LGALS3BP – SRCR domain-containing protein in Cavia porcellus

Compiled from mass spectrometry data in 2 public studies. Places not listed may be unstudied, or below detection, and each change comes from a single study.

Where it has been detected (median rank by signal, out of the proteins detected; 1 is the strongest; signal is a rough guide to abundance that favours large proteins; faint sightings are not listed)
sclera [rank 1200 of 6100 (1 study)]
choroid [rank 1700 of 6700 (1 study)]

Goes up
aortic constriction plus isoproterenol heart failure vs sham control — left ventricle free wall of guinea pig hearts — 1.8× (n=4)